## FBP2, Uncharacterized protein in Sus scrofa

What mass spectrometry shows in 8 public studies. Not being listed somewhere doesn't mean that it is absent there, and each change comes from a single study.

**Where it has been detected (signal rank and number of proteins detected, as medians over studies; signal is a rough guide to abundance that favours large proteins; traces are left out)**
- fermented sausage (Sus scrofa with Lactococcus lactis): #57 of 1900 (1 study)
- skeletal muscle: #170 of 1900 (2 studies, 140 to 190)
- skeletal muscle: #120 of 780 (1 study)
- longissimus dorsi muscle: #1100 of 5100 (1 study)
- vocal fold: #660 of 1600 (1 study)
- cecum: #990 of 3500 (1 study)
- proximal colon: #1100 of 3500 (1 study)
- distal colon: #1200 of 3200 (1 study)
- ileum: #1400 of 3300 (1 study)
- jejunum: #1700 of 3500 (1 study)
- stomach pylorus: #2000 of 3000 (1 study)

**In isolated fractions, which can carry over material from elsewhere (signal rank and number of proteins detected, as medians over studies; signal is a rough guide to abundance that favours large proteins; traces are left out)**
- kidney, cytosol: #190 of 1600 (1 study)

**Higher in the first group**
- mycotoxin diet plus antioxidants vs standard diet — cytosolic fraction of kidney from weaned piglets — 1.9-fold (n=4)
- antioxidant supplementation vs none, both on mycotoxin-contaminated diet — cytosolic fraction of kidney from weaned piglets — 2.4-fold (n=4)
- 6 months vs 0 months old, large-body Lijiang pigs — longissimus dorsi muscle of large-body Lijiang pigs — 16-fold (n=3)
- 6 months vs 0 months old, small-body Lijiang pigs — longissimus dorsi muscle of small-body Lijiang pigs — 11-fold (n=3)